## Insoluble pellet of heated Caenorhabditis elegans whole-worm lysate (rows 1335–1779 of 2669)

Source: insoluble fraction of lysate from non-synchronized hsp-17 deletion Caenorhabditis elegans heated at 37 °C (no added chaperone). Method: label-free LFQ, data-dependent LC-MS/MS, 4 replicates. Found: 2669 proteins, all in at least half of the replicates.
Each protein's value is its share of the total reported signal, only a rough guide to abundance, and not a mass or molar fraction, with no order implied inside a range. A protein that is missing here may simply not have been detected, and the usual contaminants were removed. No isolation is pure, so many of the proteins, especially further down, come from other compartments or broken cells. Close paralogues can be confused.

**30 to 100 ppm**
alh-12 (Aldedh domain-containing protein) [Q7Z1Q3]; apb-3 (AP-3 complex subunit beta) [O62348]; asp-3 (Aspartic protease 3) [P55956]; best-14 (Bestrophin homolog 14) [Q19978]; C16A3.5 (Complex I-B22) [Q18036]; C25H3.9 (Complex I-SGDH) [H2KYV1]; C48E7.1 (Uncharacterized protein) [O02082]; C49A9.9 (FHA domain-containing protein) [Q9BKP7]; C50F4.16 (Nudix hydrolase domain-containing protein) [Q95ZW9]; ccct-1 (Coiled-coil and C2 domain-containing protein 1-like) [Q9U2M8]; ccr-4 (Poly(A)-specific ribonuclease) [Q8I4B4]; CELE_F02E9.10 (WD_REPEATS_REGION domain-containing protein) [A5Z2V7]; CELE_F13D11.3 (Protein-tyrosine-phosphatase) [Q19388]; CELE_F13H10.8 (Small subunit of serine palmitoyltransferase) [Q1ZXU7]; CELE_F28C6.8 (Phosphatidylglycerophosphatase and protein-tyrosine phosphatase 1) [I2HA91]; CELE_F32B4.5 (Zeta_toxin domain-containing protein) [O62200]; CELE_F38A5.2 (TraB domain-containing protein) [Q95Q55]; CELE_F39H12.3 (RIIa domain-containing protein) [Q20199]; CELE_F56F11.4 (AAA domain-containing protein) [Q9TZ65].
CELE_F57C2.4 (Toxin) [O45596]; CELE_F59E12.1 (Bromo domain-containing protein) [O01905]; CELE_H04M03.3 (DeHydrogenases, Short chain) [Q9TYR0]; CELE_K10C3.5 (Tr-type G domain-containing protein) [O17944]; CELE_M05D6.2 (T-complex protein 11-like protein 1) [G5ECL1]; CELE_R11H6.5 (DZF domain-containing protein) [O62349]; CELE_T16G1.9 (ANK_REP_REGION domain-containing protein) [Q9U367]; CELE_T22B7.7 (HotDog ACOT-type domain-containing protein) [Q23044]; CELE_T24H7.2 (Hypoxia up-regulated protein 1) [Q22758]; CELE_Y18H1A.4 (Histidine phosphatase family protein) [Q9BL94]; CELE_Y39A1A.3 (Sjogren's syndrome/scleroderma autoantigen 1 (Autoantigen p27)) [G5EEN7]; CELE_Y47D9A.1 (NTP_transferase domain-containing protein) [Q9N4V3]; CELE_Y48B6A.13 (Diphosphomevalonate decarboxylase) [Q9U294]; CELE_Y63D3A.7 (Complex I-B8) [Q9XWG2]; CELE_Y71H2AM.2 (Phosphatidylinositol-4,5-bisphosphate 4-phosphatase) [Q9BL29]; CELE_Y71H2AM.4 (NADH dehydrogenase [ubiquinone] 1 subunit C2) [Q9BL33]; CELE_Y95B8A.8 (DZF domain-containing protein) [E9RKC7]; CELE_ZK742.4 (Oxidored_FMN domain-containing protein) [Q23091]; cest-17 (Carboxylic ester hydrolase) [Q21266].
cisd-3.2 (CDGSH Iron Sulfur Domain protein homolog) [Q9BKQ9]; cogc-3 (Component of oligomeric Golgi complex 3) [Q2V0X4]; coq-8 (Atypical kinase coq-8, mitochondrial) [Q18486]; ctnb-1 (DUF1716 domain-containing protein) [P91401]; ctsa-2 (Carboxypeptidase) [Q94269]; cyn-15 (PPIase cyclophilin-type domain-containing protein) [Q9U1Q3]; ddi-1 (Protein DDI1 homolog 1) [Q17569]; del-6 (DEgenerin Like) [Q8MPW0]; deps-1 (P-granule-associated protein deps-1) [Q9N303]; djr-1.1 (Glutathione-independent glyoxalase DJR-1.1) [P90994]; dlat-2 (2-oxoacid_dh domain-containing protein) [O45279]; dpf-4 (Acyl-peptide hydrolase) [Q19086]; dyrb-1 (Dynein light chain roadblock) [Q22752]; eat-16 (Regulator of G-protein signaling 7) [O17589]; eif-2bbeta (Eukaryotic Initiation Factor) [Q9XWD5]; F07F6.4 (Uncharacterized protein F07F6.4) [Q09531]; F09G8.7 (Uncharacterized protein F09G8.7) [P34392]; F21D5.5 (Uncharacterized protein F21D5.5) [Q19683]; F59B2.3 (N-acetylglucosamine-6-phosphate deacetylase) [P34480].
fat-5 (Delta(9)-fatty-acid desaturase fat-5) [G5ED44]; frl-1 (FRL (Formin Related gene in Leukocytes) homolog) [Q9BL72]; fzo-1 (Transmembrane GTPase fzo-1) [Q23424]; gana-1 (Alpha-galactosidase) [Q21801]; grd-3 (Ground-like domain-containing protein) [Q9TYW7]; gst-13 (Glutathione S-Transferase) [Q22814]; gst-4 (Glutathione S-transferase 4) [Q21355]; ham-3 (SWI/SNF chromatin-remodeling accessory subunit 1) [Q09646]; hda-3 (Histone deacetylase) [G5ECH0]; his-3 (Histone H2A) [P09588]; hpo-8 (Very-long-chain (3R)-3-hydroxyacyl-CoA dehydratase hpo-8) [O17040]; ipla-1 (Intracellular phospholipase A1) [G5EEM9]; itx-1 (InTestinal NeureXin-like) [A0A078BPJ4]; jmjd-5 (Glucosamine 6-phosphate N-acetyltransferase) [Q17765]; kin-10 (Casein kinase II subunit beta) [P28548]; lam-2 (Laminin-like protein lam-2) [Q18823]; let-630 (Small ribosomal subunit protein mS39) [Q9N584]; let-754 (Adenylate kinase) [P34346]; lias-1 (Lipoyl synthase, mitochondrial) [Q21452].
lonp-1 (Lon protease homolog, mitochondrial) [O44952]; mans-2 (Mannosyl-oligosaccharide 1,2-alpha-mannosidase mans-2) [Q18788]; mbk-1 (Dual specificity tyrosine-phosphorylation-regulated kinase mbk-1) [Q8WQL7]; mlt-3 (ANK_REP_REGION domain-containing protein) [Q9U2L2]; mrp-5 (Multidrug resistance-associated protein 5) [G5EE72]; mrps-11 (Mitochondrial Ribosomal Protein, Small) [Q23155]; mrps-15 (Small ribosomal subunit protein uS15m) [Q9NAP9]; mrps-28 (Mitochondrial Ribosomal Protein, Small) [Q9XWP0]; msi-1 (RNA-binding protein Musashi homolog 1) [G5EFS2]; ndub-7 (NADH dehydrogenase [ubiquinone] 1 beta subcomplex subunit 7) [P90789]; nhr-49 (Nuclear hormone receptor family member nhr-49) [O45666]; nuc-1 (Deoxyribonuclease-2) [Q17778]; nuo-6 (Complex I-B15) [Q23098]; pbrm-1 (HMG box domain-containing protein) [G5EEY5]; pcp-5 (Prolyl carboxy peptidase like protein 5) [P34676]; pde-4 (Probable 3',5'-cyclic-AMP phosphodiesterase pde-4) [Q22000]; pdhk-2 (Probable [pyruvate dehydrogenase (acetyl-transferring)] kinase, mitochondrial) [Q02332]; pes-9 (M20_dimer domain-containing protein) [O18000]; pgam-5 (Serine/threonine-protein phosphatase Pgam5, mitochondrial) [Q09422].
ppm-2 (Probable protein phosphatase 2C T23F11.1) [P49596]; ppt-1 (Palmitoyl-protein thioesterase 1) [Q20390]; pqn-24 (Prion-like-(Q/N-rich)-domain-bearing protein) [O01876]; pqn-53 (Prion-like-(Q/N-rich)-domain-bearing protein) [Q21793]; prx-14 (Peroxin-14) [Q93930]; puf-12 (Pumilio domain-containing protein 12) [Q09622]; R05D3.6 (Putative ATP synthase subunit epsilon, mitochondrial) [P34539]; rpb-7 (DNA-directed RNA polymerase II subunit RPB7) [Q9N3C9]; rsp-1 (Probable splicing factor, arginine/serine-rich 1) [Q23121]; saps-1 (Serine/threonine-protein phosphatase 6 regulatory subunit) [B2D6K9]; sax-2 (Sensory AXon guidance) [Q5DX48]; sec-6 (Exocyst complex component 3) [Q19262]; sec-61.G (Protein transport protein Sec61 subunit gamma) [Q19967]; set-30 (MYND-type domain-containing protein) [Q23084]; sftb-2 (PSP domain-containing protein) [O16997]; skr-1 (Skp1-related protein) [G5ECU1]; slc-36.2 (Aa_trans domain-containing protein) [G4SQY7]; snf-3 (Sodium- and chloride-dependent betaine transporter) [G5EBN9]; spd-5 (Spindle-defective protein 5) [P91349].
spg-7 (AFG3-like protein spg-7) [Q9N3T5]; sup-26 (SUPpressor) [D5MCQ1]; symk-1 (SYMpleKin cleavage and polyadenylation factor) [O16929]; syx-7 (t-SNARE coiled-coil homology domain-containing protein) [O62236]; tag-335 (Mannose-1-phosphate guanylyltransferase catalytic subunit beta) [A3QMC8]; tomm-20 (Mitochondrial import receptor subunit TOM20 homolog) [Q19766]; tomm-70 (Mitochondrial import receptor subunit tomm-70) [Q02335]; tsfm-1 (Elongation factor Ts, mitochondrial) [Q20819]; ttn-1 (Titin homolog) [G4SLH0]; uaf-2 (U2AF splicing factor) [Q9U2U0]; ufc-1 (Ubiquitin-fold modifier-conjugating enzyme 1) [Q03598]; unc-101 (AP-1 complex subunit mu-1-I) [P35602]; unc-89 (Muscle M-line assembly protein unc-89) [O01761]; vps-32.1 (Related to yeast Vacuolar Protein Sorting factor) [Q18886]; wdr-5.1 (WD repeat-containing protein wdr-5.1) [Q17963]; Y57G11C.3 (Putative 6-phosphogluconolactonase) [O18229]; ZK1098.4 (Translation initiation factor eIF2B subunit alpha) [P34604].

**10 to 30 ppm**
aakb-2 (AMPKBI domain-containing protein) [Q9NAH7]; acds-10 (ACaD (ACAD, acyl-CoA Dehydrogenase) Sequence homolog) [O01590]; acl-1 (Putative 1-acyl-sn-glycerol-3-phosphate acyltransferase acl-1) [Q93841]; acl-14 (PlsC domain-containing protein) [O01882]; adr-2 (Double-stranded RNA-specific adenosine deaminase adr-2) [Q22618]; agef-1 (SEC7 domain-containing protein) [G5EFH7]; algn-5 (Dolichyl-phosphate beta-glucosyltransferase) [Q8WSL9]; alh-11 (Aldedh domain-containing protein) [Q20352]; aman-2 (Alpha-mann_mid domain-containing protein) [Q2PJ74]; app-1 (Xaa-Pro aminopeptidase app-1) [O44750]; aps-1 (AP complex subunit sigma) [O16369]; aqp-2 (AQuaPorin or aquaglyceroporin related) [Q17571]; arf-6 (ADP-ribosylation factor 6) [Q9U2S4]; atad-3 (ATPase family AAA domain-containing protein 3) [Q20748]; atg-16.2 (Autophagic-related protein 16.2) [Q09406]; atg-7 (Ubiquitin-like modifier-activating enzyme ATG7) [G5EBK4]; atgp-2 (Aamy domain-containing protein) [G1K108]; bet-2 (BET (Two bromodomains) family protein) [Q20947]; bud-31 (Protein BUD31 homolog) [P34313]; C01B10.8 (Methyltranfer_dom domain-containing protein) [Q17539]; C01G5.5 (Aldo_ket_red domain-containing protein) [Q17568]; C02B10.4 (RRM domain-containing protein) [O44444]; C02D5.4 (Glutathione S-transferase omega) [D7SFI3]; C02F5.3 (Uncharacterized GTP-binding protein C02F5.3) [P34280]; C14B9.8 (Probable phosphorylase b kinase regulatory subunit alpha) [P34335]; C18A3.3 (Probable rRNA-processing protein EBP2 homolog) [Q09958]; C18E9.2 (Translocation protein SEC62) [Q18093]; C23G10.8 (DUF1768 domain-containing protein) [Q9GYR5]; C23H3.2 (DUF3810 domain-containing protein) [Q8IFY5]; C27A7.5 (Asparaginase) [A5Z2U6].
C27H6.8 (MYG1 protein C27H6.8) [O17606]; C38C10.2 (Uncharacterized transporter slc-17.2) [Q03567]; C39H7.1 (Protein kinase domain-containing protein) [Q18553]; C44B7.7 (Gamma-glutamylcyclotransferase) [Q18596]; C45G9.5 (Uncharacterized protein C45G9.5) [Q09278]; C51E3.9 (Methyltransf_11 domain-containing protein) [Q8MQ99]; C56A3.5 (Leucine-rich repeat-containing protein) [Q18877]; cal-5 (CALmodulin related genes) [Q18136]; cdc-73 (Cell division cycle protein 73) [Q9N5U5]; cdk-5 (Cyclin-dependent-like kinase 5) [G5ECH7]; cdr-6 (CaDmium Responsive) [G5EET3]; CELE_F07C3.2 (UPF0506 domain-containing protein) [Q19147]; CELE_F09C3.2 (Phosphoglycolate phosphatase) [O17773]; CELE_F09E10.7 (DUF4440 domain-containing protein) [A0A078BPG0]; CELE_F10A3.17 (FTH domain-containing protein) [A7LPJ5]; CELE_F13C5.2 (Bromo domain-containing protein) [O76561]; CELE_F15B9.10 (TPM domain-containing protein) [I2HA81]; CELE_F19B6.1 (Uridine kinase) [Q19583]; CELE_F21C10.7 (Ig-like domain-containing protein) [Q19663]; CELE_F32A5.8 (DeHydrogenases, Short chain) [Q95QH4]; CELE_F33D4.6 (AECM cysteine-cradle domain-containing protein) [O44189]; CELE_F33H2.6 (TPR_REGION domain-containing protein) [O62216]; CELE_F43G9.4 (PWWP domain-containing protein) [Q93718]; CELE_F49C12.9 (UBA domain-containing protein) [P90879]; CELE_F49D11.10 (WD_REPEATS_REGION domain-containing protein) [A7DT40]; CELE_F53F4.11 (Ribosomal L1 domain-containing protein) [Q20720]; CELE_F53H1.1 (RNA helicase) [Q965K2]; CELE_F56D5.6 (FK506-binding protein 5-like) [Q20881]; CELE_F58B4.5 (CHK domain-containing protein) [Q20974]; CELE_F58F9.3 (Restriction endonuclease) [Q20990].
CELE_F59B1.2 (Secreted protein) [O61880]; CELE_H14E04.2 (Winged helix-turn-helix domain-containing protein) [H2L0A4]; CELE_K04C2.2 (DNA polymerase V) [Q21210]; CELE_K07A12.1 (Nulp1-pending protein) [P90919]; CELE_M03F8.3 (Pre-mRNA-splicing factor Syf1/CRNKL1-like C-terminal HAT-repeats domain-containing protein) [O16376]; CELE_M106.3 (15-oxoprostaglandin 13-reductase) [Q0G839]; CELE_M4.1 (FHA domain-containing protein) [U4PR75]; CELE_M57.2 (Geranylgeranyl transferase type-2 subunit alpha) [Q9TYY0]; CELE_R04D3.3 (Uncharacterized protein) [Q21713]; CELE_R148.3 (DUF2846 domain-containing protein) [H2KZA5]; CELE_R31.2 (ANK_REP_REGION domain-containing protein) [Q1NZ17]; CELE_T10B10.3 (RUN domain-containing protein) [Q22368]; CELE_T12A2.1 (Probable imidazolonepropionase) [Q22419]; CELE_T12D8.9 (Protein PFC0760c-like) [G5EBU8]; CELE_T13C2.6 (EGF-like domain-containing protein) [H2KZX4]; CELE_T13H5.4 (Matrin-type domain-containing protein) [Q22469]; CELE_T24G10.2 (SWIB domain-containing protein) [Q22749]; CELE_W05H12.1 (Activin_recp domain-containing protein) [G5EG41]; CELE_W07E6.2 (WD_REPEATS_REGION domain-containing protein) [Q9TYV3]; CELE_W09D10.1 (Arf-GAP domain-containing protein) [O18181]; CELE_W10C8.4 (GST C-terminal domain-containing protein) [O45010]; CELE_Y11D7A.10 (Transposase) [H8ESE9]; CELE_Y37A1B.5 (Methanethiol oxidase) [Q9XXF9]; CELE_Y37E11B.5 (tRNA-dihydrouridine(47) synthase) [Q9TYN2]; CELE_Y38C1AA.7 (DUF7087 domain-containing protein) [Q9N431]; CELE_Y41D4A.4 (Transmembrane 9 superfamily member) [U4PC73]; CELE_Y42H9AR.1 (GRASP55_65 domain-containing protein) [Q9N3Y1]; CELE_Y43F8C.7 (ER membrane protein complex subunit 10) [Q9XWP1]; CELE_Y45G5AL.1 (Late endosomal/lysosomal adaptor and MAPK and MTOR activator 1) [H2L0K4]; CELE_Y46E12BL.2 (NUC173 domain-containing protein) [Q965N8].
CELE_Y48C3A.3 (Failed axon connections homolog) [Q9NAG5]; CELE_Y53G8B.1 (Maleylacetoacetate isomerase) [Q9N4S0]; CELE_Y54F10AR.1 (Phosphatidylinositol transfer protein N-terminal domain-containing protein) [Q965T2]; CELE_Y57A10A.13 (3'-5' exonuclease domain-containing protein) [Q9NA69]; CELE_Y57G11C.43 (Protein KTI12 homolog) [Q7YTI4]; CELE_Y62E10A.13 (O-phosphoserine phosphohydrolase) [A0A061ACH4]; CELE_Y62E10A.6 (NADPH:adrenodoxin oxidoreductase, mitochondrial) [Q9U1X0]; CELE_Y65B4A.8 (CTP_transf_like domain-containing protein) [Q9BL56]; CELE_Y71G12B.6 (NAD(P)-bd_dom domain-containing protein) [Q95XM5]; CELE_Y73C8B.3 (AB hydrolase-1 domain-containing protein) [Q9N4E2]; CELE_Y73F8A.24 (General transcription factor IIH subunit 4) [Q9NA35]; CELE_Y75B8A.14 (GPN-loop GTPase 3) [Q9XW68]; CELE_Y87G2A.19 (LITAF domain-containing protein) [Q56VY4]; CELE_ZK813.3 (FIP (Fungus-Induced Protein) Related) [Q23604]; CELE_ZK909.3 (HD domain-containing protein) [O18307]; CELE_ZK973.11 (Thioredoxin domain-containing protein) [Q9N4L6]; cfim-1 (Cleavage and polyadenylation specificity factor subunit 5) [Q93716]; cgp-1 (GTP-binding protein cgp-1) [Q18905]; chp-1 (Cysteine and histidine-rich domain-containing protein 1) [G5EEI8]; cka-1 (Choline Kinase A) [B3GWD5]; ckb-4 (Choline Kinase B) [Q9GZF3]; ckc-1 (Choline Kinase C) [Q86MJ6]; clec-266 (C-type lectin domain-containing protein) [Q7Z121]; clec-87 (C-type lectin domain-containing protein 87) [Q9XVS3]; clk-1 (NADPH-dependent 3-demethoxyubiquinone 3-hydroxylase, mitochondrial) [P48376]; cogc-4 (Conserved oligomeric Golgi complex subunit 4) [Q95XZ0]; cogc-6 (Conserved oligomeric Golgi complex subunit 6) [Q21270]; coh-1 (Rad21_Rec8 domain-containing protein) [A0A131MBD0]; cox-5b (Cytochrome OXidase assembly protein) [P90849]; cpi-1 (Cystatin cpi-1) [G5EDZ9].
cpin-1 (Amidohydro-rel domain-containing protein) [Q20166]; crn-1 (Flap endonuclease 1) [Q9N3T2]; crt-1 (Calreticulin) [P27798]; csn-3 (COP9 signalosome complex subunit 3) [Q9N425]; csnk-1 (Casein kinase I gamma) [Q8WQ99]; ctsa-1.2 (Serine carboxypeptidase ctsa-1.2) [P52715]; cul-3 (Cullin-3) [Q17391]; cyk-3 (Ubiquitin carboxyl-terminal hydrolase cyk-3) [Q8WT44]; cyn-12 (Peptidyl-prolyl cis-trans isomerase) [Q18445]; cyn-16 (PPIase cyclophilin-type domain-containing protein) [Q9XXI7]; D2023.4 (Thialysine N-epsilon-acetyltransferase) [O17731]; dcap-1 (mRNA-decapping enzyme 1) [Q9N363]; dgk-1 (Diacylglycerol kinase) [Q17860]; dhfr-1 (Putative dihydrofolate reductase) [Q93341]; dhs-2 (DeHydrogenases, Short chain) [Q86NJ7]; dkc-1 (Putative H/ACA ribonucleoprotein complex subunit 4) [O17919]; dylt-1 (DYnein Light chain (Tctex type)) [Q19416]; dys-1 (Dystrophin-1) [Q9TW65]; eat-3 (Dynamin-like 120 kDa protein, form S1) [Q18965]; ech-8 (Enoyl-CoA Hydratase) [O17761]; ego-2 (BRO1 domain-containing protein) [G5EBN5]; eif-2bdelta (Eukaryotic Initiation Factor) [G5EG28]; eif-3.j (Eukaryotic Initiation Factor) [Q9XWP7]; ekl-6 (RTP1_C1 domain-containing protein) [Q22528]; emc-1 (ER membrane protein complex subunit 1) [H2L0C0]; erp-44.1 (Thioredoxin domain-containing protein) [G5EFF8]; exos-1 (Exosome complex component CSL4 homolog) [Q9XXD2]; F10C2.4 (DNA polymerase delta catalytic subunit) [P90829]; F12F6.7 (Probable DNA polymerase delta small subunit) [Q19366]; F44B9.5 (Lipid droplet-regulating VLDL assembly factor AUP1 homolog) [P34426].
F44E2.8 (Uncharacterized protein F44E2.8) [P34438]; fah-1 (Fumarylacetoacetase) [Q94272]; fat-2 (Delta(12) fatty acid desaturase fat-2) [G5EGA5]; fbxc-52 (F-box C protein) [O61206]; fce-1 (CAAX prenyl protease 1 homolog) [Q9XVE5]; fdps-1 (Farnesyl DiPhosphate Synthetase) [O62336]; fntb-1 (Protein farnesyltransferase subunit beta) [Q19752]; gck-3 (Germinal center kinase 3) [G5EEN4]; gex-3 (Membrane-associated protein gex-3) [P55163]; glf-1 (Amino_oxidase domain-containing protein) [G5ECS4]; glrx-10 (Glutaredoxin domain-containing protein) [Q9N456]; gst-43 (Maleylacetoacetate isomerase) [Q9N4H6]; hda-5 (Hist_deacetyl domain-containing protein) [Q8I4I9]; herc-1 (HECT domain-containing protein) [Q9BL11]; hgrs-1 (Hepatocyte growth factor-regulated tyrosine kinase substrate) [Q17796]; hmt-1 (Heavy metal tolerance factor 1) [G5EFD4]; hrpu-2 (Heterogeneous nuclear RibonucleoProtein U) [G4SPY1]; hsp-25 (SHSP domain-containing protein) [Q86GU1]; ife-4 (Eukaryotic translation initiation factor 4E-4) [Q22888]; ints-3 (SOSS complex subunit A homolog) [W6RQY9]; K02C4.3 (Probable ubiquitin carboxyl-terminal hydrolase K02C4.3) [Q09931]; kcc-2 (K+/Cl-Cotransporter) [H2KZC3]; lact-3 (Beta-lactamase domain-containing protein) [Q21569]; larp-1 (La-related protein 1) [D5MCN2]; lem-2 (LEM protein 2) [Q9XTB5]; let-2 (Collagen alpha-2(IV) chain) [P17140]; let-268 (Multifunctional procollagen lysine hydroxylase and glycosyltransferase) [Q20679]; let-413 (Protein Scribble homolog let-413) [O61967]; lfi-1 (Lin-5 (Five) Interacting protein) [A0A5E4LZU4]; lgg-2 (Protein lgg-2) [Q23536].
lmn-1 (Lamin-1) [Q21443]; lpd-7 (Pescadillo homolog) [Q95Y89]; luc-7L (LUC7-related splicing factor homolog) [Q09217]; lys-6 (LYSozyme) [Q20968]; mcm-3 (DNA helicase) [Q9XVR7]; mcm-4 (DNA replication licensing factor mcm-4) [Q95XQ8]; mcm-6 (DNA replication licensing factor mcm-6) [P34647]; mct-2 (MFS domain-containing protein) [Q9UAT3]; mfsd-6 (MFS_1_like domain-containing protein) [Q95Y88]; mlcd-1 (MaLonyl CoA Decarboxylase) [Q20048]; mlst-8 (Target of rapamycin complex subunit LST8) [E5QCF5]; mms-19 (MMS19 nucleotide excision repair protein) [O76384]; moma-1 (MICOS complex subunit MIC27) [Q21154]; mpc-1 (Probable mitochondrial pyruvate carrier 1) [Q21828]; mpc-2 (Probable mitochondrial pyruvate carrier 2) [O01578]; mppa-1 (Mitochondrial-processing peptidase subunit alpha) [Q95XN2]; mppb-1 (Mitochondrial-processing peptidase subunit beta) [Q23295]; mpst-4 (Putative thiosulfate sulfurtransferase mpst-4) [P91247]; mrp-4 (Multidrug resistance-associated protein 1) [G5EFP3]; mrpl-15 (39S ribosomal protein L15, mitochondrial) [Q9BPN6]; mrps-14 (Small ribosomal subunit protein uS14m) [P49391]; mrps-25 (Small ribosomal subunit protein mS25) [Q9N361]; mrps-31 (Small ribosomal subunit protein mS31) [Q09261]; mrps-9 (Small ribosomal subunit protein uS9m) [P34388]; nduf-5 (Complex I-15 kDa) [Q9N3D9]; ndx-1 (Putative nudix hydrolase 1) [O45830]; ndx-6 (Putative nudix hydrolase 6) [Q09297]; nekl-3 (Serine/threonine-protein kinase nekl-3) [G5EFM9]; nfs-1 (Cysteine desulfurase, mitochondrial) [O61741]; nhl-2 (NHL (Ring finger b-box coiled coil) domain containing) [Q19818].
nnt-1 (Proton-translocating NAD(P)(+) transhydrogenase) [Q18031]; nola-3 (Putative H/ACA ribonucleoprotein complex subunit 3) [Q9XVR8]; npl-4.1 (Nuclear protein localization protein 4 homolog 1) [H2KYU6]; npp-1 (Nup54 domain-containing protein) [Q9U3C1]; npp-10 (Nuclear pore complex protein Nup98-Nup96) [G5EEH9]; npp-15 (Nuclear pore complex protein 15) [P34343]; npp-18 (Nucleoporin SEH1) [O45933]; nstp-5 (Nucleotide Sugar TransPorter family) [E5QCI0]; oig-2 (Ig-like domain-containing protein) [Q9XWM1]; pafo-1 (RNA polymerase II-associated factor 1 homolog) [P90783]; par-6 (Partitioning defective protein 6) [Q9NAN2]; pcm-1 (Protein-L-isoaspartate O-methyltransferase) [Q27873]; pfas-1 (Probable phosphoribosylformylglycinamidine synthase) [Q19311]; phf-5 (PHD finger-like domain-containing protein 5A) [G5EBY6]; pid-3 (Protein pid-3) [O76616]; pkc-3 (Protein kinase C-like 3) [Q19266]; pkn-1 (Protein kinase C) [G5EFX2]; pld-1 (Phospholipase) [G5EDU3]; pmp-1 (Peroxisomal Membrane Protein related) [Q18597]; ppfr-2 (Protein Phosphatase Four Regulatory subunit) [P91198]; pph-4.1 (Serine/threonine-protein phosphatase 4 catalytic subunit 1) [Q9XW79]; ppw-1 (Piwi-like protein) [Q86NJ8]; pqn-59 (Prion-like (glutamine/asparagine-rich) domain bearing protein pqn-59) [O61708]; praf-3 (PRA1 family protein) [Q4TTA9]; pro-3 (Protein SDA1 homolog) [Q9NEU2]; ptp-2 (Tyrosine-protein phosphatase non-receptor type ptp-2) [G5EC24]; puf-9 (PUM-HD domain-containing protein) [Q23191]; qns-1 (Glutamine-dependent NAD(+) synthetase) [Q9XXK6]; R05D3.9/R05D3.10 (Uncharacterized protein R05D3.9) [P34542]; R107.2 (ATP-dependent (S)-NAD(P)H-hydrate dehydratase) [P32740].
R12E2.11 (Orotate phosphoribosyltransferase) [O61790]; rab-39 (Ras-related protein rab-39) [Q18969]; ran-2 (Ran GTPase-activating protein 2) [P34342]; ran-5 (RanBD1 domain-containing protein) [Q21961]; ras-1 (GTP binding protein) [G5EBK8]; rbx-1 (RING-box protein 1) [Q23457]; rcs-1 (RING-type domain-containing protein) [A8WFJ8]; rheb-1 (GTP-binding protein Rheb homolog 1) [P34443]; rmd-3 (Regulator of Microtubule Dynamics) [Q17510]; rnp-1 (RNA-binding protein rnp-1) [Q10667]; rpa-2 (RPA_C domain-containing protein) [Q95Y97]; rsp-2 (Probable splicing factor, arginine/serine-rich 2) [Q23120]; sac-1 (SAC domain-containing protein) [Q93641]; sap-49 (Splicing factor 3B subunit 4) [Q09442]; sdpn-1 (SynDaPiN (Synaptic dynamin binding protein) homolog) [Q09989]; sec-8 (Exocyst complex component 4) [Q9XWS2]; sel-9 (Suppressor/enhancer of lin-12 protein 9) [O17528]; selt-1.1 (Thioredoxin reductase-like selenoprotein T homolog selt-1.1) [Q9U3N5]; serr-1 (L-serine ammonia-lyase) [Q93968]; sfxn-1.5 (Sidoreflexin) [Q22161]; slc-25a18.1 (SLC (SoLute Carrier) homolog) [Q93540]; slc-25a21 (SLC (SoLute Carrier) homolog) [O62347]; smk-1 (SMK-1 domain-containing protein) [H2KYN6]; smn-1 (Survival motor neuron protein) [G5EC16]; snap-29 (Soluble NSF attachment protein 29) [P83351]; snt-1 (Synaptotagmin-1) [P34693]; soap-1 (Sorting Of Apical Proteins) [O01485]; spcs-1 (Signal peptidase complex subunit 1) [O44953]; spcs-2 (Signal peptidase complex subunit 2) [Q9XWW1]; spk-1 (Serine/threonine-protein kinase spk-1) [Q03563].
spt-16 (FACT complex subunit spt-16) [Q9N5R9]; srp-2 (SERPIN domain-containing protein) [O17365]; ssup-72 (RNA polymerase II subunit A C-terminal domain phosphatase ssup-72) [Q22453]; T01G9.2 (PHAF1 protein T01G9.2) [P34692]; T23G5.2 (CRAL-TRIO domain-containing protein T23G5.2) [Q03606]; tag-151 (Pre-rRNA-processing protein TSR1 homolog) [Q19329]; tat-1 (Phospholipid-transporting ATPase tat-1) [Q9U280]; tes-1 (TEStin (Human testis-derived transcript) homolog) [Q17525]; tfg-1 (Protein tfg-1) [Q9U1W1]; thoc-1 (THO Complex (Transcription factor/nuclear export) subunit) [Q9N5E3]; tlk-1 (Serine/threonine-protein kinase tousled-like 1) [P34314]; tni-4 (Troponin I 4) [O44572]; tns-1 (Tensin homolog) [H2L045]; toca-1 (Transducer of Cdc42-dependent actin assembly protein 1 homolog) [Q19253]; toe-1 (HEAT repeat-containing protein 1 homolog) [Q23495]; tofu-6 (Embryonic developmental protein tofu-6) [Q09293]; tomm-22 (Mitochondrial import receptor subunit TOM22 homolog) [O17287]; tram-1 (Translocating chain-associated membrane protein) [Q9U3P5]; trd-1 (Tetratricopeptide repeat-containing protein trd-1) [P41842]; trpp-8 (Trafficking protein particle complex subunit 8) [Q9BI63]; ttb-1 (Transcription initiation factor IIB) [O16991]; ttr-48 (TransThyretin-Related family domain) [Q23378]; txl-1 (ThioredoXin-Like) [G5EES9]; ubc-13 (Ubiquitin-conjugating enzyme E2 13) [Q95XX0]; ubh-4 (Ubiquitin carboxyl-terminal hydrolase ubh-4) [Q09444]; ucr-2.3 (Peptidase_M16 domain-containing protein) [Q9TZ33]; ugt-46 (Putative UDP-glucuronosyltransferase ugt-46) [Q10941]; unc-115 (Actin-binding lim zn-finger protein limatin involved in axon guidance) [Q19240]; unc-87 (Protein unc-87) [P37806]; unc-97 (LIM domain-containing protein unc-97) [P50464].
usip-1 (U6 snRNA-specific terminal uridylyltransferase) [Q23652]; uso-1 (USO1 (Yeast transport protein) homolog) [G5EGG0]; vha-1 (V-type proton ATPase 16 kDa proteolipid subunit c 1) [Q21898]; vha-17 (V-type proton ATPase subunit e) [Q20591]; vha-9 (Probable V-type proton ATPase subunit F) [Q23680]; vps-16 (Vacuolar protein sorting-associated protein 16 homolog) [Q11182]; vps-33.1 (Vacuolar protein sorting-associated protein 33A) [P34260]; wdr-48 (WD repeat-containing protein 48 homolog) [Q20059]; wrk-1 (Immunoglobulin domain-containing protein WRK-1A) [Q8WR44]; Y48A6B.9 (Enoyl-[acyl-carrier-protein] reductase, mitochondrial) [Q9XXC8]; Y48B6A.1 (Ribosome biogenesis protein BOP1 homolog) [Q9U2A9]; Y53F4B.39 (Beta-lactamase-like protein 2 homolog) [Q95Q18]; Y71F9B.2 (Phosphatidate cytidylyltransferase, mitochondrial) [Q9N4G7]; ztf-4 (RRM domain-containing protein) [Q9TZI2].